**Clostridioides difficile thiD (Hydroxymethylpyrimidine/phosphomethylpyrimidine kinase)**

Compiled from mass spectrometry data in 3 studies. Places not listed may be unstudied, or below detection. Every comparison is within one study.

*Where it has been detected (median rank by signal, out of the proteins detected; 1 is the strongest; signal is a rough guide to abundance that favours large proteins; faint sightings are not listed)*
spores [rank 210 of 1100 (1 study)]
cultured cells [rank 480 of 1500 (2 studies, 440 to 530)]
cultured cells (Clostridioides difficile with Agathobacter rectalis) [rank 760 of 1700 (1 study)]

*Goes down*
Clostridioides difficile 630 grown anaerobically in mGAM medium | co-culture with Agathobacter rectalis vs mono-culture | 1.8-fold (n=4)